SERPINA6, SERPIN domain-containing protein in Cavia porcellus [H0W8T6]

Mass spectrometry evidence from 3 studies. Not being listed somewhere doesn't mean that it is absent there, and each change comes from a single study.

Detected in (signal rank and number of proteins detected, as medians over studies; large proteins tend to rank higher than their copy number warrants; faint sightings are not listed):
  cochlea	#400 of 1300 (1 study)
  choroid	#1300 of 6700 (1 study)
  sclera	#1900 of 6100 (1 study)
  retina	#3900 of 6600 (1 study)

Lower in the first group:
  aortic constriction plus isoproterenol heart failure vs sham control [left ventricle free wall of guinea pig hearts]: 1.7× (n=4)